Phosphoglycerate kinase (G1T7Z6) in Oryctolagus cuniculus

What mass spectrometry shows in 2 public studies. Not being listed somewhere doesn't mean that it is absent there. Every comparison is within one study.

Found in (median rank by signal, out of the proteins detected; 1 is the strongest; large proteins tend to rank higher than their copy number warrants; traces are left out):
heart left ventricle [no. 57 of 4300 (1 study)]
liver (Oryctolagus cuniculus with Rabbit haemorrhagic disease virus) [no. 91 of 1200 (1 study)]
liver [no. 110 of 1100 (1 study)]